## Whole-body proteome of daf-2(e1370) versus wild-type C. elegans at day 15 of adulthood [1-196 of 1179]

daf-2 encodes the C. elegans insulin/IGF-1 receptor. The e1370 allele reduces its signalling, which frees the FOXO transcription factor DAF-16 to activate stress-resistance and longevity genes and greatly extends lifespan. Mutant and wild-type hermaphrodites were raised in parallel on FUdR to block progeny development, then collected on day 15 of adulthood. Whole-worm lysates were compared by label-free mass spectrometry.

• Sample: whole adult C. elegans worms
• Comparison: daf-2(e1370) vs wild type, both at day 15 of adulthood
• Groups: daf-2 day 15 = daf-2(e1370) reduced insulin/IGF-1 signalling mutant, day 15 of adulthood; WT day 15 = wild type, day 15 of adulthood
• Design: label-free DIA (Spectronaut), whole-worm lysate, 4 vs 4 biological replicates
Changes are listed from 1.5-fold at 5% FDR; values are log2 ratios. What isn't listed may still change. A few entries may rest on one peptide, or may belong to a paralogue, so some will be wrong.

Of 3891 proteins compared, 640 were higher and 539 lower in “daf-2 day 15” than in “WT day 15”.

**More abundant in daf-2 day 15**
• cyld-1 – CYLinDromatosis (Human disease gene) homolog; +4.9, 2/2 agree
• utp-20 – UTP small subunit (SSU) processome component homolog; +4.5, 4/4 agree
• CELE_F55B12.10 – Thymosin beta-4; +4.4, 4/4 agree
• CELE_T06E4.12 – Intrinsically Disordered Protein, class C; +4.4, 4/4 agree
• CELE_Y39H10A.1 – Dauer Up-Regulated; +4.4, 4/4 agree
• F13B12.1 – IWS1-like protein; +4.4, 4/4 agree
• hrpu-1 – Heterogeneous nuclear RibonucleoProtein U; +4.3, 3/3 agree
• ttr-47 – TransThyretin-Related family domain; +4.3, 4/4 agree
• CELE_F45D11.15 – B30.2/SPRY domain-containing protein; +4.2, 4/4 agree
• C02C2.6 – TIP41-like protein; +4.1, 3/3 agree
• glrx-10 – Glutaredoxin-1; +4.0, 4/4 agree
• nep-2 – Neprilysin-2; +3.5, 4/4 agree
• CELE_F15E6.3 – RNA binding protein; +3.3, 4/4 agree
• far-7 – Fatty Acid/Retinol binding protein; +3.3, 4/4 agree
• CELE_ZK355.8 – Lipoprotein; +3.3, 4/4 agree
• qdpr-1 – Quinoid DihydroPteridine Reductase; +3.2, 4/4 agree
• fbxa-136 – F-box A protein; +3.2, 4/4 agree
• add-2 – Adducin-related protein 2; +3.2, 4/4 agree
• gst-16 – Glutathione S-Transferase; +3.1, 4/4 agree
• nlp-31/nlp-29/nlp-28 – Neuropeptide-like protein 31; +3.0, 4/4 agree
• CELE_M01H9.3 – Expressed conserved protein; +3.0, 4/4 agree
• ttr-20 – TransThyretin-Related family domain; +3.0, 4/4 agree
• pud-2.1 – Protein Up-regulated in Daf-2(Gf); +3.0, 4/4 agree
• ttr-44 – TransThyretin-Related family domain; +3.0, 4/4 agree
• tufm-2 – Mitochondrial elongation factor Tu homologue; +2.9, 4/4 agree
• ugt-49 – UDP-glucuronosyltransferase; +2.9, 4/4 agree
• clec-52 – C-type LECtin; +2.8, 4/4 agree
• comt-4 – Catechol-O-MethylTransferase family; +2.8, 4/4 agree
• CELE_T23F4.2 – Uncharacterized protein; +2.7, 3/3 agree
• pud-3 – 5C820; +2.7, 4/4 agree
• CELE_F07A11.5 – Ribokinase; +2.7, 4/4 agree
• C01B10.10 – Carboxylesterase type B domain-containing protein; +2.6, 4/4 agree
• mtl-1 – Metallothionein-1; +2.6, 4/4 agree
• C50F2.4 – DUF281 domain-containing protein; +2.6, 4/4 agree
• CELE_Y39G8B.7 – ShKT domain-containing protein; +2.6, 4/4 agree
• grd-3 – GRounDhog (Hedgehog-like family); +2.6, 4/4 agree
• B0464.6 – Uncharacterized protein B0464.6; +2.5, 4/4 agree
• C55A6.4 – DeHydrogenases, Short chain; +2.5, 4/4 agree
• lmtr-5 – Late endosomal/lysosomal adaptor, Mapk (MAPK) and mToR (MTOR) activator homolog; +2.5, 4/4 agree
• C54F6.18 – Secreted protein; +2.5, 4/4 agree
• C53B7.3 – DUF7107 domain-containing protein; +2.5, 4/4 agree
• C45B2.2 – Neuropeptide-Like Protein; +2.5, 4/4 agree
• cyp-34a6 – CYtochrome P450 family; +2.4, 3/3 agree
• CELE_D1022.4 – Dienelactone hydrolase domain-containing protein; +2.4, 4/4 agree
• abcf-1 – ABC transporter, class F; +2.4, 4/4 agree
• CELE_F20A1.10 – Transcellular chaperone signaling (X)cross tissue; +2.4, 4/4 agree
• hil-1 – Histone H1.X; +2.4, 4/4 agree
• CELE_H01G02.1 – Apple domain-containing protein; +2.4, 4/4 agree
• mce-1 – Methylmalonyl-CoA Epimerase; +2.4, 4/4 agree
• acox-3 – Acyl-coenzyme A oxidase acox-3; +2.4, 4/4 agree

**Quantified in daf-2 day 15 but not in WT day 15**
• clec-248 – C-type LECtin; 4/4 replicates
• sod-5 – Superoxide dismutase; 4/4 replicates
• aqp-2 – AQuaPorin or aquaglyceroporin related; 4/4 replicates
• CELE_F08H9.4 – SHSP domain-containing protein; 4/4 replicates
• scl-11 – SCP-Like extracellular protein; 4/4 replicates
• scl-12 – SCP-Like extracellular protein; 4/4 replicates
• CELE_Y6E2A.4 – SUN domain-containing protein; 4/4 replicates
• scl-13 – SCP-Like extracellular protein; 4/4 replicates
• CELE_ZK856.16 – Ovule protein; 4/4 replicates
• CELE_Y9C9A.16 – Sulfide:quinone oxidoreductase, mitochondrial; 4/4 replicates
• C54C8.3 – Hexosyltransferase; 4/4 replicates
• CELE_F59A7.2 – Late embryogenesis abundant protein D-29-like; 4/4 replicates
• moc-2 – MOlybdenum Cofactor biosynthesis; 4/4 replicates
• grd-4 – GRounDhog (Hedgehog-like family); 4/4 replicates
• ubh-3 – Ubiquitin carboxyl-terminal hydrolase; 4/4 replicates
• CELE_ZK1127.13 – Phage tail protein; 4/4 replicates
• grl-4 – GRound-Like (Grd related); 4/4 replicates
• snt-1 – Synaptotagmin-1; 4/4 replicates
• pud-4 – Protein Up-regulated in Daf-2(Gf); 4/4 replicates
• CELE_D2013.6 – GRAM domain-containing protein; 4/4 replicates
• CELE_K04C2.3 – Nucleoporin NUP35; 4/4 replicates
• yap-1 – Yes-associated protein homolog 1; 4/4 replicates
• mdt-15 – Mediator of RNA polymerase II transcription subunit 15; 4/4 replicates
• CELE_Y53G8B.1 – maleylacetoacetate isomerase; 4/4 replicates
• ssq-4 – Sperm-Specific family, class Q; 4/4 replicates
• ugt-5 – UDP-glucuronosyltransferase; 4/4 replicates
• CELE_F38B6.4 – Trifunctional purine biosynthetic protein adenosine-3; 4/4 replicates
• clec-265 – C-type LECtin; 4/4 replicates
• lin-66 – GATA-type domain-containing protein; 4/4 replicates
• gst-29 – Glutathione S-Transferase; 4/4 replicates
• C05D11.5 – Putative hydroxypyruvate isomerase; 4/4 replicates
• arr-1 – Beta-arrestin arr-1; 4/4 replicates
• afmd-2 – Alpha/beta hydrolase fold-3 domain-containing protein; 4/4 replicates
• asah-1 – Acid ceramidase; 4/4 replicates
• mrps-24 – Small ribosomal subunit protein uS3m; 4/4 replicates
• C55A6.7 – DeHydrogenases, Short chain; 4/4 replicates
• trx-2 – Probable thioredoxin-2; 4/4 replicates
• moa-2 – Protein moa-2; 4/4 replicates
• CELE_T14B4.2 – 28S ribosomal protein S18c, mitochondrial; 4/4 replicates
• aho-3 – Alpha/beta hydrolase domain-containing protein aho-3; 4/4 replicates
• mmaa-1 – Methylmalonic aciduria type A homolog, mitochondrial; 4/4 replicates
• CELE_Y54G2A.57 – CUB_2 domain-containing protein; 4/4 replicates
• C23H3.3 – K Homology domain-containing protein; 4/4 replicates
• CELE_T26A8.4 – C3H1-type domain-containing protein; 4/4 replicates
• C39D10.8 – DUF4440 domain-containing protein; 4/4 replicates
• CELE_T23C6.4 – Caprin-1_dimer domain-containing protein; 4/4 replicates
• CELE_T16G12.7 – Serine/threonine-protein phosphatase; 4/4 replicates
• C18H7.1 – VWFA domain-containing protein; 4/4 replicates
• gmn-1 – Geminin homolog; 4/4 replicates
• ctb-1 – Cytochrome b; 4/4 replicates

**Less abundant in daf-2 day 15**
• CELE_Y75B8A.19 – RING-type E3 ubiquitin transferase; -10.9, 2/2 agree
• ttc-37 – TeTratriCopeptide repeat domain protein related; -6.4, 2/2 agree
• agt-1 – AlkylGuanine DNA alkylTransferase; -5.8, 2/2 agree
• R05G6.4 – Nitric oxide synthase-interacting protein homolog; -5.7, 4/4 agree
• CELE_F58B3.4 – NUC153 domain-containing protein; -4.8, 3/3 agree
• mbd-2 – Methyl-CpG BinDing protein; -4.7, 3/3 agree
• hil-4 – Histone H1.4; -4.4, 4/4 agree
• CELE_Y54G2A.41 – BMERB domain-containing protein; -4.0, 4/4 agree
• CELE_Y49E10.4 – protein disulfide-isomerase; -4.0, 4/4 agree
• col-122 – COLlagen; -3.8, 2/2 agree
• Y18D10A.3 – NAD(P)H-hydrate epimerase; -3.8, 4/4 agree
• msp-10 – Major sperm protein 10/36/56/76; -3.6, 2/2 agree
• mpk-1 – Mitogen-activated protein kinase mpk-1; -3.6, 4/4 agree
• gck-3 – Germinal center kinase 3; -3.5, 3/3 agree
• fncm-1 – FANCM (Fanconi anemia complex component M) homolog; -3.4, 4/4 agree
• CELE_F32D8.5 – Transmembrane protein 70 homolog, mitochondrial; -3.4, 2/2 agree
• symk-1 – SYMpleKin cleavage and polyadenylation factor; -3.3, 2/2 agree
• CELE_Y71H2AM.20 – Serine/threonine-protein phosphatase 2A activator; -3.1, 3/3 agree
• lig-1 – DNA ligase 1; -2.9, 3/3 agree
• exos-4.2 – EXOSome (Multiexonuclease complex) component; -2.9, 2/2 agree
• CELE_W09B6.4 – Elongator complex protein 5; -2.9, 3/3 agree
• npp-2 – Nuclear Pore complex Protein; -2.8, 3/3 agree
• nduf-2.2 – NADH Ubiquinone oxidoreductase Fe-S protein; -2.8, 2/2 agree
• ubr-4 – UBR E3 ubiquitin ligase homolog; -2.7, 4/4 agree
• CELE_T05E12.3 – BTB domain-containing protein; -2.7, 4/4 agree
• gfi-2 – GEI-4 (Four) Interacting protein; -2.7, 3/3 agree
• CELE_Y69A2AR.16 – Exportin-4; -2.7, 2/2 agree
• mdmh-35 – Uncharacterized protein mdmh-35; -2.7, 4/4 agree
• rps-29 – Ribosomal Protein, Small subunit; -2.7, 4/4 agree
• CELE_F17B5.1 – protein-disulfide reductase; -2.7, 4/4 agree
• nrd-1 – NRD (Yeast Nuclear pre-mRNA Down-regulation) homolog; -2.7, 4/4 agree
• ule-5 – Uterine Lumin Expressed/locailized; -2.6, 4/4 agree
• CELE_Y54E2A.4 – Activating signal cointegrator 1 complex subunit 3; -2.6, 3/3 agree
• snf-11 – Transporter; -2.6, 4/4 agree
• zig-7 – Zwei Ig domain protein zig-7; -2.6, 4/4 agree
• obr-3 – Oxysterol Binding protein (OSBP) Related; -2.6, 4/4 agree
• far-6 – Fatty Acid/Retinol binding protein; -2.5, 4/4 agree
• acbp-5 – Acyl-Coenzyme A Binding Protein; -2.5, 3/3 agree
• nath-10 – RNA cytidine acetyltransferase; -2.5, 2/2 agree
• fkb-4 – Peptidylprolyl isomerase; -2.5, 4/4 agree
• CELE_Y48G9A.9 – Protein-tyrosine-phosphatase; -2.5, 4/4 agree
• ilys-5 – Invertebrate LYSozyme; -2.4, 3/3 agree
• CELE_F53H1.1 – RNA helicase; -2.4, 2/2 agree
• C40H1.7 – Fungal lipase-type domain-containing protein; -2.4, 2/2 agree
• gut-2 – U6 snRNA-associated Sm-like protein LSm2; -2.4, 4/4 agree
• CELE_F25G6.9 – Signal recognition particle 14 kDa protein; -2.3, 3/3 agree
• gldi-11 – SURF6 homolog gldi-11; -2.3, 4/4 agree
• CELE_F25E5.5 – F-box domain-containing protein; -2.3, 2/2 agree
• CELE_F47G9.1 – GOLD domain-containing protein; -2.3, 4/4 agree

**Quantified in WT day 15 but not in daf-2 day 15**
• B0035.13 – Fungal lipase-type domain-containing protein; 4/4 replicates
• irg-5 – Infection Response protein; 4/4 replicates
• pisy-1 – CDP-diacylglycerol--inositol 3-phosphatidyltransferase; 4/4 replicates
• CELE_R74.8 – RING-type domain-containing protein; 4/4 replicates
• let-858 – Pre-mRNA-splicing factor CWC22 homolog; 4/4 replicates
• CELE_K05C4.7 – Armadillo repeat-containing protein 1; 4/4 replicates
• msh-2 – MSH (MutS Homolog) family; 4/4 replicates
• CELE_T22B11.4 – Protein kinase domain-containing protein; 4/4 replicates
• C01B4.7 – Major facilitator superfamily (MFS) profile domain-containing protein; 4/4 replicates
• cyk-4 – CYtoKinesis defect; 4/4 replicates
• CELE_F45F2.10 – ANK_REP_REGION domain-containing protein; 4/4 replicates
• CELE_K01D12.6 – MItoGuArdin homolog; 4/4 replicates
• cdc-48.3 – ATPase family protein 2 homolog; 4/4 replicates
• CELE_Y45F3A.9 – rRNA methyltransferase 1, mitochondrial; 4/4 replicates
• gkow-1 – G-patch domain and KOW motifs-containing protein homolog 1; 4/4 replicates
• CELE_T11B7.1 – Centrosomal protein of 162 kDa; 4/4 replicates
• T26G10.1 – Putative ATP-dependent RNA helicase T26G10.1; 4/4 replicates
• met-2 – Histone-lysine N-methyltransferase met-2; 4/4 replicates
• thoc-1 – THO Complex (Transcription factor/nuclear export) subunit; 4/4 replicates
• CELE_K02F6.7 – Tudor domain-containing protein; 4/4 replicates
• cyb-1 – G2/mitotic-specific cyclin-B1; 4/4 replicates
• drh-3 – Dicer Related Helicase; 4/4 replicates
• pri-1 – DNA primase small subunit; 4/4 replicates
• air-2 – Aurora/IPL1-related protein kinase 2; 4/4 replicates
• CELE_Y57A10A.27 – Armadillo repeat-containing protein 4; 4/4 replicates
• dcap-2 – m7GpppN-mRNA hydrolase dcap-2; 4/4 replicates
• C18B12.6 – Endoplasmic reticulum-Golgi intermediate compartment protein 2; 4/4 replicates
• CELE_F07F6.8 – Apolipoprotein L3-like; 4/4 replicates
• pgp-3 – Multidrug resistance protein pgp-3; 4/4 replicates
• arp-11 – Actin-Related Proteins; 4/4 replicates
• tre-1 – Trehalase; 4/4 replicates
• sahd-1 – Deoxynucleoside triphosphate triphosphohydrolase sahd-1; 4/4 replicates
• srr-4 – Serpentine Receptor, class R; 4/4 replicates
• tag-153 – NOT2/NOT3/NOT5 C-terminal domain-containing protein; 4/4 replicates
• CELE_T24A6.20 – YitH/HolE acetyltransferase (GNAT) domain-containing protein; 4/4 replicates
• agef-1 – Arf-1 Guanine nucleotide Exchange Factor homolog; 4/4 replicates
• C13B4.1 – DOMON domain-containing protein; 4/4 replicates
• CELE_F18C12.3 – Serum response factor-binding protein 1; 4/4 replicates
• CELE_Y46D2A.2 – CUB_2 domain-containing protein; 4/4 replicates
• gly-3 – Polypeptide N-acetylgalactosaminyltransferase 3; 4/4 replicates
• CELE_F54C9.9 – Protein KRI1 homolog; 4/4 replicates
• vms-1 – tRNA endonuclease vms-1; 4/4 replicates
• dus-2 – DihydroUridine Synthase two homolog; 4/4 replicates
• CELE_T24G10.2 – DM2 domain-containing protein; 4/4 replicates
• CELE_Y55F3BR.1 – ATP-dependent RNA helicase DDX1; 4/4 replicates
• CELE_Y24F12A.1 – Deoxyribonuclease TATDN2; 4/4 replicates
• cku-70 – Caenorhabditis KU; 4/4 replicates

Superoxide dismutase sod-5, a known DAF-16 target, appears only in the mutant, as do the SCP-like proteins scl-11, scl-12 and scl-13. Other proteins higher in the mutant include a dauer-upregulated protein, pud-2.1, far-7 and several transthyretin-related proteins. Both strains were sampled at the same calendar age, so part of the difference reflects slower ageing of the mutant rather than insulin signalling alone.